## Arabidopsis thaliana Eukaryotic aspartyl protease family protein (SAP1) [Q9ZVS5]

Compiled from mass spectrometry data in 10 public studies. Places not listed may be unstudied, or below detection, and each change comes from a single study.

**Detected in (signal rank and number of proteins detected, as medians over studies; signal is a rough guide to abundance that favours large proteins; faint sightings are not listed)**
leaf trichomes: rank 350 of 940 (1 study)
seed: rank 880 of 4600 (2 studies, 430 to 1300)
leaf: rank 1100 of 1700 (3 studies, 420 to 2400)
whole plant: rank 5600 of 10000 (1 study)

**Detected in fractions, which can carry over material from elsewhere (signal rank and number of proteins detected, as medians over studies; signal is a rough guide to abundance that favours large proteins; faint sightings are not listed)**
seed, monosomes: rank 910 of 6300 (1 study)
inflorescence, nuclei-enriched extract: rank 800 of 3200 (1 study)
seed, polysomes: rank 1600 of 6400 (1 study)

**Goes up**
imbibed (48 h) vs after-ripened seeds, monosomal fraction — seeds of Arabidopsis thaliana accession Col-0 — 3.5x (n=3)
imbibed (48 h) vs freshly harvested seeds, polysomal fraction — seeds of Arabidopsis thaliana accession Col-0 — 24x (n=3)

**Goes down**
proUBQ10::sfGFP-MfnG (OMY-producing) vs wild type — roots of 14-day-old Arabidopsis thaliana seedlings grown on MS Gelzan plates — 1.7x (n=3)
48 h vs 26 h after imbibition — seeds of Arabidopsis thaliana Col-0 — 1.7x (n=3)
Cvi-0 vs Col-0, imbibed seeds, monosomal fraction — seeds of Arabidopsis thaliana accession Cvi-0 vs seeds of Arabidopsis thaliana accession Col-0 — 3.4x (n=3)
Cvi-0 vs Col-0, imbibed seeds, polysomal fraction — seeds of Arabidopsis thaliana accession Cvi-0 vs seeds of Arabidopsis thaliana accession Col-0 — 3.7x (n=3)

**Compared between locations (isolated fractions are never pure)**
purified trichomes vs trichome-depleted leaf — Arabidopsis thaliana — 3.1x higher (n=4)

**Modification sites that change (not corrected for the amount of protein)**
K155 ubiquitination (K-ε-GG) (Q6NNI8): dexamethasone (10 µM, 6 h, VND7 induction) vs mock, in VND7-VP16-GR line — 10-day-old Arabidopsis thaliana seedlings — 1.6x higher (n=4)